== Adal in Mus musculus ==

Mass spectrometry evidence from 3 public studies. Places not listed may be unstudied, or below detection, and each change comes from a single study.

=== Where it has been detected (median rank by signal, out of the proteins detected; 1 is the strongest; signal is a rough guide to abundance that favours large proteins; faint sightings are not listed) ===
* dorsal root ganglion  no. 5700 of 8800 (2 studies, 5400 to 6000)

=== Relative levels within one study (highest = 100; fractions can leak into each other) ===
* dorsal spinal cord 100, sciatic nerve 39, dorsal root ganglion 34

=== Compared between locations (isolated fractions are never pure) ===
* cerebellum vs frontal cortex [Mus musculus]: 1.7x higher (n=8)
* dorsal spinal cord vs dorsal root ganglia [Mus musculus]: 3x higher (n=6)